Polar metabolites in postmortem human male cerebellum from typically developed donors (HILIC positive mode)

Frozen postmortem cerebellum from typically developed male donors was powdered, extracted in 80% methanol and profiled by hydrophilic interaction LC-MS in positive ion mode. These donors were the age-matched controls for a study of fragile X syndrome, a neurodevelopmental disorder caused by loss of the FMRP protein after a repeat expansion in FMR1. The study's interest was glutamine and glutamate metabolism feeding the TCA cycle.

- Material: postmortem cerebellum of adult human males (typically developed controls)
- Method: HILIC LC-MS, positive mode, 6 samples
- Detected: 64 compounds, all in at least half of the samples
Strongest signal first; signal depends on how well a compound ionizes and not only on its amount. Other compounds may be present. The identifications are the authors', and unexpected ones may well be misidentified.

Creatine; Hypoxanthine; Glutamine; Creatinine; Proline; Carnitine; Phosphocholine; Arginine; CAR 2:0; Alanine; Nicotinamide; Valine; Leucine; Phenylalanine.
Pantothenic acid; Methionine; Isoleucine; Taurine; Tyrosine; Inosine; Choline; Adenine; Citrulline; Tryptophan; Lysine; Threonine or Allothreonine or Homoserine; Glutathione; Phosphoethanolamine.
Dimethylarginine; Nicotinic acid; 4-Guanidinobutanoic acid; Serine; 1-Methyladenosine; 3-Dehydroxycarnitine; Guanidoacetic acid; Dihydrouracil; Cystine; Cytidine: detected in 4 of 6; Guanine; 3-Methylhistidine; S-Adenosylhomocysteine; Caffeine.
Hypotaurine; Xanthine: detected in 5 of 6; N6,N6,N6-Trimethyllysine; Anserine; N-Methylalanine: detected in 4 of 6; N-Acetylgalactosamine or N-Acetylglucosamine or N-Acetylmannosamine: detected in 5 of 6; N-Acetylneuraminic acid; Pyridoxine; NAD+: detected in 4 of 6; Pyridoxamine: detected in 5 of 6; Ornithine: detected in 4 of 6; Glycine; Kynurenine; 4-Acetamidobutanoic acid.
Carnosine: detected in 5 of 6; Pyridoxal: detected in 4 of 6; 5-Methylcytosine; N-Acetyl-beta-glucosaminylamine: detected in 3 of 6; N6-Isopentenyladenine; UDP-N-acetylgalactosamine: detected in 5 of 6; Argininosuccinic acid; Glutathione disulfide: detected in 4 of 6.

Creatine dominates the list, as expected for brain, where the creatine–phosphocreatine system buffers energy. Hypoxanthine ranks second and inosine is also present, which fits purine nucleotide breakdown after death, so postmortem interval can shape levels of these and other labile metabolites. Caffeine is of dietary origin.